Mus musculus Oxidized low-density lipoprotein receptor 1 (Olr1)

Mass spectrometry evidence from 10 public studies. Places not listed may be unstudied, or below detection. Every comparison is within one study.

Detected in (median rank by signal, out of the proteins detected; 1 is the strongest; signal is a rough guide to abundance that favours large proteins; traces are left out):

- blood myeloid cells  no. 1700 of 6000 (1 study)
- bone marrow neutrophils  no. 1400 of 3700 (2 studies, 1300 to 1500)
- synovial fluid cells  no. 1900 of 3100 (1 study)
- liver sinusoidal endothelial cells  no. 3100 of 6500 (1 study)
- ML-1 cells  no. 4200 of 7000 (1 study)

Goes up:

- primary CD4+ T cells from mice transduced with an empty vector; CD3/CD28 activation for 24 h vs non-stimulated, empty vector: quantified only in Control 24 h (n=4)
- primary CD4+ T cells from mice transduced with an empty vector; CD3/CD28 activation for 48 h vs non-stimulated, empty vector: quantified only in Control 48 h (n=4)
- quiescent primary lung fibroblasts from mice, grown to confluence in culture; 32 °C vs 37 °C, both in 350 mOsm/l medium: 1.4× (n=2)
- mouse embryonic fibroblast (MEF) cells; osmotic stress (sucrose 450 mosm/L, 24 h) vs control medium, both mock transfected: quantified only in mock osmotic (n=5)
- mouse embryonic fibroblast (MEF) cells; osmotic stress (sucrose 450 mosm/L, 24 h) vs control medium, both Bpgm knockdown: quantified only in siBPGM osmotic (n=5)

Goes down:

- FACS-sorted blood progenitor cells from mice; GATA-2 -77 enhancer mutant vs wild type: 6.8× (n=3)